Toxoplasma gondii TGGT1_204020, Ribosomal protein RPL8

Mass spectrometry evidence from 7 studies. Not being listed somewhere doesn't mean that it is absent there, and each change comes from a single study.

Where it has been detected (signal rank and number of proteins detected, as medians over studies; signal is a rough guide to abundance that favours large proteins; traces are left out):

- tachyzoites — rank 110 of 4400 (3 studies, 67 to 250)
- cultured cells — rank 120 of 2600 (1 study)

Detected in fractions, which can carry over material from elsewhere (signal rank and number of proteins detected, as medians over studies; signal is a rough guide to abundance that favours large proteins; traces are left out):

- tachyzoites, cytoskeleton — rank 30 of 980 (1 study)
- tachyzoites, secreted proteins — rank 140 of 610 (1 study)

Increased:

- Toxoplasma gondii infection vs uninfected, in cultured human cells: 3x (n=6)